TBC1D9 – TBC1 domain family member 9, Homo sapiens

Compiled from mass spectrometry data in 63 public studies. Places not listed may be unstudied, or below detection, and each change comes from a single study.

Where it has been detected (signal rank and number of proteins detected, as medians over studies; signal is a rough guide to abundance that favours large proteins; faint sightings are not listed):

- D283 Med cells — no. 3200 of 9600 (1 study)
- iPSC-derived dopaminergic neurons — no. 3100 of 8800 (1 study)
- heart left ventricle — no. 2500 of 5500 (1 study)
- Hs 578T cells — no. 2700 of 5500 (1 study)
- bone marrow mesenchymal stem cells — no. 2300 of 4000 (1 study)
- macrophages — no. 2400 of 3900 (1 study)
- kidney — no. 3100 of 6400 (1 study)
- mammary xenograft tumor (Homo sapiens with Mus musculus) — no. 3700 of 8300 (1 study)
- induced neurons — no. 3700 of 7600 (3 studies, 470 to 4000)
- SW1990 cells — no. 3600 of 7000 (1 study)
- 22Rv1 cells — no. 3800 of 7300 (1 study)
- MCF7 cells — no. 3800 of 6900 (9 studies, middle half 3000 to 4600)
- MCF7 and T47D cells — no. 4000 of 7400 (1 study)
- HAP1 cells — no. 4200 of 7800 (2 studies, 4200 to 4300)
- BT-549 cells — no. 3300 of 4800 (1 study)
- MDA-MB-231 cells — no. 4300 of 7500 (2 studies, 2800 to 5700)
- patient-derived tumoroids — no. 4000 of 6600 (1 study)
- iPSC-derived cardiomyocytes — no. 3900 of 6000 (1 study)
- iPSC-derived macrophages — no. 5200 of 9100 (1 study)
- THP-1 macrophages (Homo sapiens with Vaccinia virus) — no. 4800 of 7200 (1 study)
- BT-474 cells — no. 4900 of 7300 (2 studies, 3200 to 6600)
- A549 cells — no. 5300 of 8500 (2 studies, 5100 to 5500)
- prostate cancer cells — no. 5700 of 9600 (1 study)
- THP-1 macrophages — no. 4900 of 7100 (1 study)
- kidney tubular epithelial cells — no. 5600 of 9200 (1 study)
- medulloblastoma — no. 5200 of 7700 (2 studies, 4900 to 5500)
- IMR-90 cells — no. 5200 of 7500 (1 study)
- HCT116 cells — no. 6300 of 11000 (1 study)
- prefrontal cortex — no. 5700 of 8500 (1 study)
- medulloblastoma tumor — no. 5600 of 8300 (1 study)
- KCNR cells — no. 5900 of 8700 (1 study)
- Huh7 cells — no. 6900 of 10000 (2 studies, 6200 to 7500)
- 1321N1 cells — no. 7500 of 11000 (1 study)

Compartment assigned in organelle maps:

- lysosome — iNeurons

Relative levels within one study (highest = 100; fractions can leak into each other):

- MCF7 cells 100, LCC2 cells 40, SK-BR-3 cells 35, HCC70 cells 31, down to HCC1937 cells 22
- MCF7 cells 100, HCC1419 cells 63, CAL-51 cells 39, BT-20 cells 36, down to SUM149PT cells 32
- COG-LL-355h cells 100, NALM-16 cells 31, SUP-B15 cells 30, MHH-CALL-4 cells 27, down to BE-13 cells 4

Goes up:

- embryoid bodies differentiated from human HS980 embryonic stem cells vs human HS980 embryonic stem cells | embryoid body differentiation vs undifferentiated stem cells | 2.2× (n=3)
- human hiPSC-derived Ngn2-induced neurons vs human hiPSCs | Ngn2-induced neurons (18 days) vs hiPSCs | 24× (n=2)
- human iPSC-derived cells carrying doxycycline-inducible NGN2, cultured feeder-free | day 14 of neuronal induction vs undifferentiated iPSCs | quantified only in Day 14 neurons (n=3)
- human induced pluripotent stem cells differentiated into keratinocytes in culture | day 17 of differentiation vs day 0 | 2.5× (n=5)
- human KOLF2.1J iPSCs differentiated into neurons in culture | day 21 of neuronal differentiation vs undifferentiated iPSCs | quantified only in day 21 (n=5)
- human KOLF2.1J iPSCs differentiated into neurons in culture | day 28 of neuronal differentiation vs undifferentiated iPSCs | quantified only in day 28 (n=5)
- human MCF-7 breast cancer cells FACS-sorted from 3D spheroids | co-culture with neural progenitor cells vs spheroids alone | 1.8× (n=4)
- human PANC-1 pancreatic cancer cells | RMC-7977 (168 h) vs DMSO | 1.7× (n=3)
- human ReNcell neural stem cells differentiated into neurons | day 8 vs day 0 of neuronal induction, 2D culture | 2.3× (n=2)
- human ReNcell neural stem cells differentiated into neurons | day 18 vs day 0 of neuronal induction, 2D culture | 3× (n=2)
- human ReNcell neural stem cells differentiated into neurons | day 8 vs day 0 of neuronal induction, 3D culture | 1.7× (n=2)
- human ReNcell neural stem cells differentiated into neurons | day 18 vs day 0 of neuronal induction, 3D culture | 2.1× (n=2)
- in vitro differentiated human SGBS adipocytes | 10 µM TCBPS vs DMSO (4 days) | 1.7× (n=4)
- in vitro differentiated human SGBS adipocytes | 10 µM TCBPS vs DMSO (8 days) | 1.6× (n=4)
- human SH-SY5Y neuroblastoma cells | differentiated vs undifferentiated, wild type | 1.6× (n=3)
- human TOV-112D ovarian cancer cells treated with transfection reagent | tRNALeu(TAA) transfection vs no tRNA, both with 100 nM camptothecin | 1.9× (n=3)

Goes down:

- primary B cells isolated from human peripheral blood and cultured | EBV infection (4 days) vs uninfected | 1.7× (n=3)
- primary B cells isolated from human peripheral blood and cultured | EBV infection (7 days) vs uninfected | 1.7× (n=3)
- primary B cells isolated from human peripheral blood and cultured | EBV infection (14 days) vs uninfected | 1.8× (n=3)
- human HT-1080 fibrosarcoma cells | RSL3 vs vehicle (DMSO) | 1.5× (n=3)
- proliferative early-passage human IMR90 lung fibroblasts | serum starvation (0.01% FBS, 1 day) vs complete medium | 1.8× (n=3)
- human induced pluripotent stem cells 201B7 vs human dermal fibroblasts HDF1388 in culture | iPSC 201B7 vs parental dermal fibroblasts | quantified only in Fibroblasts (n=3)
- human iPSC-derived (KOLF2.1J) neurons differentiated for 21 days | H1N1 (MOI 5, 48 h) vs mock infection | 1.5× (n=3)
- human LNCaP cells | compound T (48 h) vs DMSO | 2.6× (n=3)
- human MCF7 breast cancer cells | tamoxifen-resistant (TAMR) vs parental, both serum-starved and unstimulated | 1.7× (n=3)
- human MM.1S multiple myeloma cells | E14 (1 µM, 18 h) vs DMSO | 2× (n=4)
- human NCI-H1944 lung adenocarcinoma cells | IFN-γ (24 h) vs no IFN-γ, both with PTP4A1 siRNA | 1.9× (n=3)
- human NCI-H1944 lung adenocarcinoma cells | IFN-γ (48 h) vs no IFN-γ, both with PTP4A1 siRNA | 1.6× (n=3)
- human NCI-H660 cells | compound T (48 h) vs DMSO | quantified only in H660 DMSO (n=3)

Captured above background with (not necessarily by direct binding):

- streptavidin pull-downs of APEX2-biotinylated proteins from human HEK293T cells | lysosomal APEX2 (LAMP1) vs cytosolic APEX2 (NES) | 5.8× (n=3)
- anti-GFP pull-downs from human MCF-7 cells expressing doxycycline-induced GFP-tagged proteins | GFP-GABARAPL2 pull-down vs GFP-3xFLAG alone | quantified only in GABARAPL2 (n=4)
- anti-GFP pull-downs from human MCF-7 cells expressing doxycycline-induced GFP-tagged proteins | GFP-LC3B pull-down vs GFP-3xFLAG alone | quantified only in LC3B (n=4)

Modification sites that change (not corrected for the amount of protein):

- S1192 phosphorylation (Q6ZT07): human RPE1 epithelial cells | DYRK1B-SFB overexpression (doxycycline, 36 h) vs DYRK1B control line | 1.4× higher (n=2)
- S267 phosphorylation (Q6ZT07): human D425 medulloblastoma cells | Prostetin (250 nM, 1 h) vs DMSO, both stimulated with bFGF | 1.7× lower (n=3)
- S267 phosphorylation (Q6ZT07): human ML-1 cells | 10% serum (10 min) vs untreated | 2.2× lower (n=4)
- S471 phosphorylation (Q6ZT07): human MCF7 breast cancer cells | tamoxifen-resistant (TAMR) vs parental, both serum-starved and unstimulated | 12× lower (n=3)
- S471 phosphorylation (Q6ZT07): human retinal pigment epithelial cells | USP7 inhibitor (2 h) vs untreated | 1.6× higher (n=3)
- S471 phosphorylation (Q6ZT07): human retinal pigment epithelial cells | USP7 inhibitor (4 h) vs untreated | 1.7× higher (n=2)
- S471 phosphorylation (Q6ZT07): human retinal pigment epithelial cells | okadaic acid vs untreated | 1.5× lower (n=3)